Title: CP, Ceruloplasmin in Equus caballus

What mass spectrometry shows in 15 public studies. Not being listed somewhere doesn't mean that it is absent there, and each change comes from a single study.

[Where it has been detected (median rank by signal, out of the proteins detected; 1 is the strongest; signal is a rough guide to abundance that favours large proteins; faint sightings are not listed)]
• synovial fluid; #20 of 420 (2 studies, 18 to 22)
• seminal plasma; #27 of 550 (1 study)
• right atrium; #120 of 3900 (2 studies, 73 to 160)
• uterine fluid; #39 of 360 (1 study)
• blood plasma; #24 of 110 (2 studies, 21 to 26)
• dental pulp; #79 of 880 (1 study)
• peritoneal fluid; #28 of 100 (1 study)
• left atrium; #170 of 3100 (3 studies, 85 to 200)
• blood serum; #26 of 66 (1 study)
• right ventricle; #230 of 4600 (1 study)
• left ventricle; #240 of 3600 (2 studies, 200 to 280)
• endometrium; #260 of 2000 (1 study)
• common digital extensor tendon; #390 of 3800 (1 study)
• deep digital flexor tendon; #450 of 3900 (1 study)
• superficial digital flexor tendon; #570 of 4600 (1 study)
• articular cartilage; #810 of 3000 (1 study)

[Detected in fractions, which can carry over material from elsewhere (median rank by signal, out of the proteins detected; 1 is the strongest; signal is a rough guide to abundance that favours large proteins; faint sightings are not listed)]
• blood plasma, depleted of abundant proteins; #13 of 930 (1 study)
• synovial fluid, depleted of abundant proteins; #14 of 280 (1 study)